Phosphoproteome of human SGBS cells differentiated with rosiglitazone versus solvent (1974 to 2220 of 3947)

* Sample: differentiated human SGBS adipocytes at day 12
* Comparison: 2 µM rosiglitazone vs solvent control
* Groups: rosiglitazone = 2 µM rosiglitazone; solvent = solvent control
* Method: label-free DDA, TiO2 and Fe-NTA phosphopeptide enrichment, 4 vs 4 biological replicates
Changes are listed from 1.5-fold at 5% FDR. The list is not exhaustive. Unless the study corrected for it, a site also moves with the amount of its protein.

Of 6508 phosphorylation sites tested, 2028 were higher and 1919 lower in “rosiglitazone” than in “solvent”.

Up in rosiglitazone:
FERM, ARHGEF and pleckstrin domain-containing protein 1 (FARP1 T24) [Q9Y4F1]: 3.5x, 4/4 agree; Carboxypeptidase D (CPD T1368) [O75976]: 3.5x, 4/4 agree; FK506-binding protein 15 (FKBP15 S984) [Q5T1M5]: 3.4x, 4/4 agree; Synaptonemal complex protein 2 (SYCP2 S1138) [Q9BX26]: 3.4x, 4/4 agree; Trinucleotide repeat-containing gene 6B protein (TNRC6B S1816) [Q9UPQ9]: 3.4x, 3/3 agree; Serine/threonine-protein kinase N2 (PKN2 S366 and/or S370) [Q16513]: 3.4x, 4/4 agree; Mitochondrial fission regulator 1 (MTFR1 S119) [Q15390]: 3.4x, 4/4 agree; Ubiquitin carboxyl-terminal hydrolase 15 (USP15 S952) [Q9Y4E8]: 3.4x, 4/4 agree; Ubiquitin carboxyl-terminal hydrolase 15 (USP15 S961 and/or S965) [Q9Y4E8]: 3.4x, 4/4 agree; BAG family molecular chaperone regulator 3 (BAG3 S194) [O95817]: 3.4x, 4/4 agree; Phosphatidate phosphatase LPIN1 (LPIN1 S187) [Q14693]: 3.4x, 3/3 agree; Protein kinase C epsilon type (PRKCE T710) [Q02156]: 3.4x, 4/4 agree; Phosphatidylinositol-3-phosphate phosphatase MTMR1 (MTMR1 S653 and/or S660) [Q13613]: 3.4x, 4/4 agree; FERM domain-containing protein 8 (FRMD8 S439) [Q9BZ67]: 3.4x, 4/4 agree; Synapse-associated protein 1 (SYAP1 T259) [Q96A49]: 3.4x, 4/4 agree.
OCIA domain-containing protein 1 (OCIAD1 S123) [Q9NX40]: 3.4x, 4/4 agree; TBC1 domain family member 10A (TBC1D10A S409) [Q9BXI6]: 3.4x, 4/4 agree; Helicase MOV-10 (MOV10 S969) [Q9HCE1]: 3.4x, 4/4 agree; Eukaryotic translation initiation factor 2-alpha kinase 1 (EIF2AK1 S258) [Q9BQI3]: 3.4x, 4/4 agree; Chromosome alignment-maintaining phosphoprotein 1 (CHAMP1 S459) [Q96JM3]: 3.4x, 4/4 agree; Neuron navigator 1 (NAV1 S808) [Q8NEY1]: 3.4x, 4/4 agree; Protein lifeguard 3 (TMBIM1 S83) [Q969X1]: 3.4x, 4/4 agree; Eukaryotic translation initiation factor 4E-binding protein 2 (EIF4EBP2 S25) [Q13542]: 3.4x, 4/4 agree; Protein Smaug homolog 1 (SAMD4A S420) [Q9UPU9]: 3.4x, 2/2 agree; RNA-binding protein FXR2 (FXR2 S566) [P51116]: 3.3x, 4/4 agree; Partitioning defective 3 homolog (PARD3 S852) [Q8TEW0]: 3.3x, 4/4 agree; Bcl-2-associated transcription factor 1 (BCLAF1 S658) [Q9NYF8]: 3.3x, 4/4 agree; Golgin subfamily A member 4 (GOLGA4 S266) [Q13439]: 3.3x, 4/4 agree; EH domain-binding protein 1 (EHBP1 S747) [Q8NDI1]: 3.3x, 4/4 agree; Endoplasmic reticulum resident protein 29 (ERP29 Y66) [P30040]: 3.3x, 4/4 agree.
Liprin-beta-2 (PPFIBP2 S512) [Q8ND30]: 3.3x, 4/4 agree; Band 4.1-like protein 1 (EPB41L1 S437) [Q9H4G0]: 3.3x, 4/4 agree; Spectrin alpha chain, non-erythrocytic 1 (SPTAN1 S1323) [Q13813]: 3.3x, 4/4 agree; Thyroid hormone receptor-associated protein 3 (THRAP3 S320) [Q9Y2W1]: 3.3x, 4/4 agree; Beta-2-syntrophin (SNTB2 S208 and/or S222 and/or S233) [Q13425]: 3.3x, 4/4 agree; STE20-like serine/threonine-protein kinase (SLK S571) [Q9H2G2]: 3.3x, 4/4 agree; Band 4.1-like protein 1 (EPB41L1 S443) [Q9H4G0]: 3.3x, 4/4 agree; Phosphatidylinositol 5-phosphate 4-kinase type-2 beta (PIP4K2B T322 and/or S326) [P78356]: 3.3x, 4/4 agree; Pre-mRNA-splicing factor ATP-dependent RNA helicase DHX16 (DHX16 S160) [O60231]: 3.3x, 4/4 agree; 182 kDa tankyrase-1-binding protein (TNKS1BP1 S1552 and/or S1554) [Q9C0C2]: 3.3x, 4/4 agree; Vacuolar protein sorting-associated protein 26B (VPS26B S304) [Q4G0F5]: 3.3x, 4/4 agree; Phosphatidate phosphatase LPIN1 (LPIN1 S889) [Q14693]: 3.3x, 4/4 agree; Opioid growth factor receptor (OGFR S378) [Q9NZT2]: 3.3x, 4/4 agree; E3 ubiquitin-protein ligase RNF31 (RNF31 S466) [Q96EP0]: 3.3x, 4/4 agree; Ribosome biogenesis protein BMS1 homolog (BMS1 S639) [Q14692]: 3.3x, 4/4 agree.
Eukaryotic translation initiation factor 4E-binding protein 2 (EIF4EBP2 T70) [Q13542]: 3.3x, 4/4 agree; Myc box-dependent-interacting protein 1 (BIN1 T307) [O00499]: 3.3x, 4/4 agree; CLIP-associating protein 1 (CLASP1 S559) [Q7Z460]: 3.3x, 4/4 agree; Leucine-rich repeat-containing protein 47 (LRRC47 S520) [Q8N1G4]: 3.2x, 4/4 agree; Heme oxygenase 1 (HMOX1 S229) [P09601]: 3.2x, 4/4 agree; SH3 domain-binding protein 5-like (SH3BP5L S49) [Q7L8J4]: 3.2x, 4/4 agree; Bifunctional glutamate/proline--tRNA ligase (EPRS1 S883) [P07814]: 3.2x, 4/4 agree; Regulator of cell cycle RGCC (RGCC S87) [Q9H4X1]: 3.2x, 4/4 agree; RNA-binding protein 12B (RBM12B S839) [Q8IXT5]: 3.2x, 4/4 agree; Proline-rich AKT1 substrate 1 (AKT1S1 T246) [Q96B36]: 3.2x, 4/4 agree; Membrane-associated progesterone receptor component 1 (PGRMC1 S190) [O00264]: 3.2x, 4/4 agree; Protein FAM174C (FAM174C S120) [Q9BVV8]: 3.2x, 4/4 agree; Fructose-bisphosphate aldolase A (ALDOA S46) [P04075]: 3.2x, 4/4 agree; Nuclear factor 1 B-type (NFIB S295) [O00712]: 3.2x, 4/4 agree; Rho guanine nucleotide exchange factor 2 (ARHGEF2 S952) [Q92974]: 3.2x, 4/4 agree.
Cdc42 effector protein 4 (CDC42EP4 S292 and/or S295) [Q9H3Q1]: 3.2x, 4/4 agree; Ubiquitin-like protein 7 (UBL7 S230) [Q96S82]: 3.2x, 4/4 agree; Cation-independent mannose-6-phosphate receptor (IGF2R S2484) [P11717]: 3.2x, 4/4 agree; RAF proto-oncogene serine/threonine-protein kinase (RAF1 S43) [P04049]: 3.2x, 4/4 agree; Malate dehydrogenase, cytoplasmic (MDH1 S241) [P40925]: 3.2x, 2/2 agree; Rho guanine nucleotide exchange factor 2 (ARHGEF2 S956) [Q92974]: 3.2x, 4/4 agree; Protein PRRC2A (PRRC2A S342 and/or S350) [P48634]: 3.2x, 4/4 agree; A-kinase anchor protein 12 (AKAP12 S388) [Q02952]: 3.2x, 4/4 agree; Ubiquitin carboxyl-terminal hydrolase 24 (USP24 S2047) [Q9UPU5]: 3.2x, 4/4 agree; cAMP-dependent protein kinase type II-alpha regulatory subunit (PRKAR2A S99) [P13861]: 3.2x, 4/4 agree; Retinoblastoma-associated protein (RB1 S37) [P06400]: 3.2x, 4/4 agree; Fermitin family homolog 2 (FERMT2 S328 and/or T331) [Q96AC1]: 3.2x, 4/4 agree; Rho guanine nucleotide exchange factor 2 (ARHGEF2 S174) [Q92974]: 3.2x, 4/4 agree; Serine/threonine-protein kinase 11-interacting protein (STK11IP S470) [Q8N1F8]: 3.1x, 4/4 agree; 17S U2 SnRNP complex component HTATSF1 (HTATSF1 S642) [O43719]: 3.1x, 4/4 agree.
TGF-beta-activated kinase 1 and MAP3K7-binding protein 1 (TAB1 S7) [Q15750]: 3.1x, 4/4 agree; DENN domain-containing protein 4C (DENND4C S1183) [Q5VZ89]: 3.1x, 4/4 agree; FERM, ARHGEF and pleckstrin domain-containing protein 1 (FARP1 S23) [Q9Y4F1]: 3.1x, 4/4 agree; Insulin receptor substrate 1 (IRS1 S1142 and/or S1143) [P35568]: 3.1x, 4/4 agree; LIM domain only protein 7 (LMO7 S1593) [Q8WWI1]: 3.1x, 4/4 agree; Histone-lysine N-methyltransferase 2D (KMT2D S654) [O14686]: 3.1x, 4/4 agree; N-alpha-acetyltransferase 80 (NAA80 S6) [Q93015]: 3.1x, 4/4 agree; Tensin-1 (TNS1 S1521 and/or S1525 and/or S1527) [Q9HBL0]: 3.1x, 4/4 agree; FUN14 domain-containing protein 2 (FUNDC2 S151) [Q9BWH2]: 3.1x, 4/4 agree; Prolyl 3-hydroxylase 1 (P3H1 S699) [Q32P28]: 3.1x, 4/4 agree; cAMP-dependent protein kinase type I-alpha regulatory subunit (PRKAR1A T75) [P10644]: 3.1x, 4/4 agree; Kinesin light chain 4 (KLC4 S565) [Q9NSK0]: 3.1x, 4/4 agree; Protein transport protein Sec31A (SEC31A S532) [O94979]: 3.1x, 4/4 agree; Epidermal growth factor receptor substrate 15-like 1 (EPS15L1 S560) [Q9UBC2]: 3.1x, 4/4 agree; N-alpha-acetyltransferase 80 (NAA80 S8) [Q93015]: 3.1x, 4/4 agree.
Bifunctional glutamate/proline--tRNA ligase (EPRS1 S880 and/or T888) [P07814]: 3.1x, 4/4 agree; Protein sprouty homolog 4 (SPRY4 S125) [Q9C004]: 3.1x, 4/4 agree; RNA-binding protein 15 (RBM15 S294) [Q96T37]: 3.1x, 2/2 agree; Insulin receptor substrate 1 (IRS1 S636) [P35568]: 3.1x, 4/4 agree; Serine/arginine repetitive matrix protein 2 (SRRM2 T400) [Q9UQ35]: 3.1x, 4/4 agree; Serine/arginine repetitive matrix protein 2 (SRRM2 S1318) [Q9UQ35]: 3.1x, 4/4 agree; Thyroid hormone receptor-associated protein 3 (THRAP3 S928) [Q9Y2W1]: 3.1x, 4/4 agree; Insulin receptor substrate 1 (IRS1 S1145) [P35568]: 3.1x, 4/4 agree; Serine/threonine-protein kinase RIO2 (RIOK2 S337) [Q9BVS4]: 3.1x, 4/4 agree; Large ribosomal subunit protein P2 (RPLP2 S86) [P05387]: 3.1x, 4/4 agree; Insulin-like growth factor-binding protein 5 (IGFBP5 T131) [P24593]: 3.1x, 4/4 agree; Kinesin light chain 2 (KLC2 S610) [Q9H0B6]: 3.1x, 4/4 agree; Large proline-rich protein BAG6 (BAG6 S973) [P46379]: 3.1x, 4/4 agree; Protein PML (PML T867) [P29590]: 3.1x, 4/4 agree; Chromosome alignment-maintaining phosphoprotein 1 (CHAMP1 S282) [Q96JM3]: 3.1x, 4/4 agree.
UV radiation resistance-associated gene protein (UVRAG T518) [Q9P2Y5]: 3.1x, 4/4 agree; Protein kinase C alpha type (PRKCA S226) [P17252]: 3x, 3/3 agree; C-Jun-amino-terminal kinase-interacting protein 4 (SPAG9 T217) [O60271]: 3x, 4/4 agree; Tensin-1 (TNS1 S1261) [Q9HBL0]: 3x, 4/4 agree; La-related protein 4 (LARP4 S647 and/or T649) [Q71RC2]: 3x, 4/4 agree; Protein PRRC2C (PRRC2C T2682) [Q9Y520]: 3x, 4/4 agree; SPATS2-like protein (SPATS2L S338) [Q9NUQ6]: 3x, 4/4 agree; Programmed cell death protein 4 (PDCD4 S457) [Q53EL6]: 3x, 4/4 agree; Maestro heat-like repeat-containing protein family member 9 (MROH9 T344) [Q5TGP6]: 3x, 4/4 agree; Histone deacetylase 4 (HDAC4 S467) [P56524]: 3x, 4/4 agree; Protein LSM12 (LSM12 T75) [Q3MHD2]: 3x, 4/4 agree; GTPase-activating protein and VPS9 domain-containing protein 1 (GAPVD1 S766) [Q14C86]: 3x, 4/4 agree; Striatin (STRN S137) [O43815]: 3x, 4/4 agree; Serine/arginine repetitive matrix protein 2 (SRRM2 S377) [Q9UQ35]: 3x, 4/4 agree; Myotubularin-related protein 10 (MTMR10 S607) [Q9NXD2]: 3x, 4/4 agree.
Neuron navigator 1 (NAV1 S806) [Q8NEY1]: 3x, 4/4 agree; Tensin-1 (TNS1 S1516) [Q9HBL0]: 3x, 4/4 agree; RNA-binding protein 14 (RBM14 T572) [Q96PK6]: 3x, 4/4 agree; PEST proteolytic signal-containing nuclear protein (PCNP S119) [Q8WW12]: 3x, 4/4 agree.

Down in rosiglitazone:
La-related protein 6 (LARP6 T69 and/or T70) [Q9BRS8]: 2.9x, 4/4 agree; Phostensin (PPP1R18 S228) [Q6NYC8]: 2.9x, 4/4 agree; Inactive rhomboid protein 2 (RHBDF2 T175 and/or S177) [Q6PJF5]: 2.9x, 2/2 agree; Transcription elongation factor A protein-like 3 (TCEAL3 S72) [Q969E4]: 2.9x, 4/4 agree; Histone deacetylase complex subunit SAP130 (SAP130 S875) [Q9H0E3]: 2.9x, 4/4 agree; Suppressor of fused homolog (SUFU S342) [Q9UMX1]: 2.9x, 4/4 agree; Non-histone chromosomal protein HMG-14 (HMGN1 S7) [P05114]: 2.9x, 3/3 agree; Echinoderm microtubule-associated protein-like 4 (EML4 S891) [Q9HC35]: 2.8x, 3/3 agree; SH3 domain-containing protein 19 (SH3D19 S369) [Q5HYK7]: 2.8x, 4/4 agree; Segment polarity protein dishevelled homolog DVL-3 (DVL3 S112) [Q92997]: 2.8x, 4/4 agree; Protocadherin-18 (PCDH18 S891) [Q9HCL0]: 2.8x, 4/4 agree; Elongation factor 1-beta (EEF1B2 S43) [P24534]: 2.8x, 4/4 agree; PDZ and LIM domain protein 2 (PDLIM2 S137) [Q96JY6]: 2.8x, 4/4 agree; Nucleolar protein 56 (NOP56 S511) [O00567]: 2.8x, 4/4 agree; Phosphofurin acidic cluster sorting protein 1 (PACS1 S531) [Q6VY07]: 2.8x, 4/4 agree; Drebrin (DBN1 S337) [Q16643]: 2.8x, 4/4 agree; Tensin-3 (TNS3 S874) [Q68CZ2]: 2.8x, 4/4 agree; Microtubule-associated protein 1B (MAP1B S1501) [P46821]: 2.8x, 4/4 agree; A-kinase anchor protein 13 (AKAP13 T953 and/or T960) [Q12802]: 2.8x, 3/3 agree; Arf-GAP with SH3 domain, ANK repeat and PH domain-containing protein 2 (ASAP2 S701) [O43150]: 2.8x, 4/4 agree.
Arginine/serine-rich protein PNISR (PNISR S211) [Q8TF01]: 2.8x, 4/4 agree; Sorbin and SH3 domain-containing protein 2 (SORBS2 S166) [O94875]: 2.8x, 4/4 agree; TP53-binding protein 1 (TP53BP1 S523) [Q12888]: 2.8x, 4/4 agree; COP9 signalosome complex subunit 1 (GPS1 S468) [Q13098]: 2.8x, 4/4 agree; Zinc finger and BTB domain-containing protein 47 (ZBTB47 T390) [Q9UFB7]: 2.8x, 4/4 agree; Abl interactor 1 (ABI1 T215) [Q8IZP0]: 2.8x, 4/4 agree; Tensin-1 (TNS1 S1096) [Q9HBL0]: 2.7x, 4/4 agree; Cdc42-interacting protein 4 (TRIP10 S299) [Q15642]: 2.7x, 4/4 agree; Tetratricopeptide repeat protein 7A (TTC7A S647) [Q9ULT0]: 2.7x, 4/4 agree; PDZ and LIM domain protein 2 (PDLIM2 S197) [Q96JY6]: 2.7x, 4/4 agree; Bcl-2-associated transcription factor 1 (BCLAF1 S264) [Q9NYF8]: 2.7x, 4/4 agree; Neuroblast differentiation-associated protein AHNAK (AHNAK S135) [Q09666]: 2.7x, 4/4 agree; Junctional cadherin 5-associated protein (JCAD S1340) [Q9P266]: 2.7x, 3/3 agree; Serine/arginine repetitive matrix protein 2 (SRRM2 S1112) [Q9UQ35]: 2.7x, 4/4 agree; Pygopus homolog 2 (PYGO2 T302) [Q9BRQ0]: 2.7x, 4/4 agree; Serine/arginine repetitive matrix protein 2 (SRRM2 S2018) [Q9UQ35]: 2.7x, 4/4 agree; Splicing factor 3B subunit 1 (SF3B1 S129) [O75533]: 2.7x, 4/4 agree; Zyxin (ZYX S259) [Q15942]: 2.7x, 4/4 agree; Nestin (NES T839 and/or S842) [P48681]: 2.7x, 4/4 agree; SLIT-ROBO Rho GTPase-activating protein 1 (SRGAP1 S932) [Q7Z6B7]: 2.7x, 4/4 agree.
Myosin phosphatase Rho-interacting protein (MPRIP T542) [Q6WCQ1]: 2.7x, 4/4 agree; Runt-related transcription factor 1 (RUNX1 S212) [Q01196]: 2.7x, 4/4 agree; Rho GTPase-activating protein 23 (ARHGAP23 S623) [Q9P227]: 2.7x, 4/4 agree; LIM domain only protein 7 (LMO7 S1491) [Q8WWI1]: 2.7x, 4/4 agree; Synaptopodin-2 (SYNPO2 T626) [Q9UMS6]: 2.7x, 4/4 agree; CTTNBP2 N-terminal-like protein (CTTNBP2NL S481) [Q9P2B4]: 2.7x, 4/4 agree; Focal adhesion kinase 1 (PTK2 S843) [Q05397]: 2.7x, 4/4 agree; LIM domain and actin-binding protein 1 (LIMA1 S132) [Q9UHB6]: 2.7x, 4/4 agree; 182 kDa tankyrase-1-binding protein (TNKS1BP1 T1032) [Q9C0C2]: 2.7x, 4/4 agree; Polyhomeotic-like protein 3 (PHC3 S263) [Q8NDX5]: 2.7x, 4/4 agree; LIM domain and actin-binding protein 1 (LIMA1 S617) [Q9UHB6]: 2.7x, 4/4 agree; Cyclin-dependent kinase 14 (CDK14 S24) [O94921]: 2.7x, 4/4 agree; Fos-related antigen 2 (FOSL2 S200) [P15408]: 2.7x, 4/4 agree; Phospholipid-transporting ATPase ID (ATP8B2 S1193 and/or S1197) [P98198]: 2.7x, 4/4 agree; Bcl-2-associated transcription factor 1 (BCLAF1 S287) [Q9NYF8]: 2.7x, 4/4 agree; Trinucleotide repeat-containing gene 18 protein (TNRC18 S2884) [O15417]: 2.7x, 4/4 agree; LIM domain only protein 7 (LMO7 S1510) [Q8WWI1]: 2.7x, 4/4 agree; Jun dimerization protein 2 (JDP2 S145 and/or T148) [Q8WYK2]: 2.7x, 4/4 agree; Deoxynucleotidyltransferase terminal-interacting protein 1 (DNTTIP1 S161) [Q9H147]: 2.7x, 4/4 agree; Sequestosome-1 (SQSTM1 S266) [Q13501]: 2.7x, 4/4 agree.
Tight junction protein 1 (TJP1 S1617) [Q07157]: 2.7x, 4/4 agree; Sorbin and SH3 domain-containing protein 2 (SORBS2 S259) [O94875]: 2.7x, 4/4 agree; Tyrosine-protein kinase BAZ1B (BAZ1B S166 and/or S167) [Q9UIG0]: 2.7x, 4/4 agree; Formin-binding protein 1-like (FNBP1L T496) [Q5T0N5]: 2.7x, 3/3 agree; Tight junction protein 1 (TJP1 S617) [Q07157]: 2.7x, 4/4 agree; LIM domain only protein 7 (LMO7 T932) [Q8WWI1]: 2.7x, 4/4 agree; RNA-binding protein 15 (RBM15 S257) [Q96T37]: 2.7x, 4/4 agree; Palladin (PALLD S708) [Q8WX93]: 2.7x, 4/4 agree; Histone H3-like centromeric protein A (CENPA S17 and/or S19) [P49450]: 2.7x, 4/4 agree; Sin3 histone deacetylase corepressor complex component SDS3 (SUDS3 S234 and/or S237) [Q9H7L9]: 2.7x, 4/4 agree; Sin3 histone deacetylase corepressor complex component SDS3 (SUDS3 S236) [Q9H7L9]: 2.7x, 4/4 agree; Calcium-regulated heat-stable protein 1 (CARHSP1 S32) [Q9Y2V2]: 2.7x, 4/4 agree; Ankyrin repeat and LEM domain-containing protein 2 (ANKLE2 S662) [Q86XL3]: 2.7x, 4/4 agree; Catenin delta-1 (CTNND1 S268) [O60716]: 2.6x, 4/4 agree; B-cell CLL/lymphoma 7 protein family member C (BCL7C S114 and/or S126) [Q8WUZ0]: 2.6x, 2/2 agree; Afadin (AFDN S1275) [P55196]: 2.6x, 4/4 agree; Proteasome inhibitor PI31 subunit (PSMF1 S153) [Q92530]: 2.6x, 3/3 agree; Protein-tyrosine kinase 2-beta (PTK2B S778) [Q14289]: 2.6x, 4/4 agree; E3 ubiquitin-protein ligase PPP1R11 (PPP1R11 S58) [O60927]: 2.6x, 4/4 agree; cGMP-dependent protein kinase 1 (PRKG1 T517) [Q13976]: 2.6x, 4/4 agree.
Arf-GAP with SH3 domain, ANK repeat and PH domain-containing protein 2 (ASAP2 S820) [O43150]: 2.6x, 4/4 agree; MICAL-like protein 2 (MICALL2 S153) [Q8IY33]: 2.6x, 4/4 agree; Tensin-1 (TNS1 S1411) [Q9HBL0]: 2.6x, 4/4 agree; Myristoylated alanine-rich C-kinase substrate (MARCKS T150) [P29966]: 2.6x, 4/4 agree; Extended synaptotagmin-2 (ESYT2 S738) [A0FGR8]: 2.6x, 4/4 agree; MAP7 domain-containing protein 1 (MAP7D1 S552) [Q3KQU3]: 2.6x, 4/4 agree; Nexilin (NEXN S160) [Q0ZGT2]: 2.6x, 4/4 agree; Tight junction protein 1 (TJP1 S926) [Q07157]: 2.6x, 3/3 agree; Neuroblast differentiation-associated protein AHNAK (AHNAK T4766) [Q09666]: 2.6x, 4/4 agree; TP53-binding protein 1 (TP53BP1 S287) [Q12888]: 2.6x, 3/3 agree; TP53-binding protein 1 (TP53BP1 S280) [Q12888]: 2.6x, 4/4 agree; Ral GTPase-activating protein subunit alpha-1 (RALGAPA1 S797) [Q6GYQ0]: 2.6x, 4/4 agree; Microtubule-associated protein 1B (MAP1B S1852) [P46821]: 2.6x, 4/4 agree; Tensin-1 (TNS1 S1431) [Q9HBL0]: 2.6x, 4/4 agree; Filamin-A (FLNA S2158) [P21333]: 2.6x, 4/4 agree; Transforming growth factor beta-1-induced transcript 1 protein (TGFB1I1 S403) [O43294]: 2.6x, 4/4 agree; Small ribosomal subunit protein eS6 (RPS6 S244) [P62753]: 2.6x, 4/4 agree; BUD13 homolog (BUD13 S201 and/or S214) [Q9BRD0]: 2.6x, 4/4 agree; BRD4-interacting chromatin-remodeling complex-associated protein-like (BICRAL S675) [Q6AI39]: 2.6x, 3/3 agree; Sister chromatid cohesion protein PDS5 homolog B (PDS5B S1182) [Q9NTI5]: 2.6x, 4/4 agree.
Thyroid hormone receptor-associated protein 3 (THRAP3 S672) [Q9Y2W1]: 2.6x, 2/2 agree; Dedicator of cytokinesis protein 1 (DOCK1 S1704) [Q14185]: 2.6x, 2/2 agree; Microtubule cross-linking factor 1 (MTCL1 S776) [Q9Y4B5]: 2.6x, 4/4 agree; Sorting nexin-12 (SNX12 S73) [Q9UMY4]: 2.6x, 4/4 agree; Uncharacterized protein C11orf71 (C11orf71 S10 and/or Y19) [Q6IPW1]: 2.6x, 4/4 agree; Uncharacterized protein C11orf71 (C11orf71 S9 and/or S15) [Q6IPW1]: 2.6x, 4/4 agree; Microtubule cross-linking factor 1 (MTCL1 S1812 and/or S1814) [Q9Y4B5]: 2.6x, 4/4 agree; Coiled-coil domain-containing protein 6 (CCDC6 S367) [Q16204]: 2.6x, 4/4 agree; Thyroid hormone receptor-associated protein 3 (THRAP3 S698) [Q9Y2W1]: 2.6x, 4/4 agree; Dedicator of cytokinesis protein 9 (DOCK9 S1275) [Q9BZ29]: 2.6x, 4/4 agree; Major vault protein (MVP S873) [Q14764]: 2.6x, 4/4 agree; Alkaline phosphatase, tissue-nonspecific isozyme (ALPL S110) [P05186]: 2.6x, 4/4 agree; Cysteine and glycine-rich protein 1 (CSRP1 T79 and/or S81) [P21291]: 2.6x, 3/3 agree; Protein scribble homolog (SCRIB S504) [Q14160]: 2.6x, 4/4 agree; Filamin-B (FLNB S2478) [O75369]: 2.6x, 3/3 agree; Extended synaptotagmin-2 (ESYT2 S739) [A0FGR8]: 2.6x, 4/4 agree; UV excision repair protein RAD23 homolog B (RAD23B T159) [P54727]: 2.6x, 4/4 agree; Band 4.1-like protein 3 (EPB41L3 S460) [Q9Y2J2]: 2.6x, 4/4 agree; Inactive tyrosine-protein kinase PEAK1 (PEAK1 T571 and/or T574) [Q9H792]: 2.6x, 3/3 agree; Cotranscriptional regulator ARB2A (ARB2A Y108 and/or Y110) [Q8WUF8]: 2.6x, 4/4 agree.
Palladin (PALLD S688) [Q8WX93]: 2.6x, 4/4 agree; Plasma membrane calcium-transporting ATPase 1 (ATP2B1 S1219) [P20020]: 2.6x, 2/2 agree; Probable helicase senataxin (SETX S1366) [Q7Z333]: 2.6x, 4/4 agree.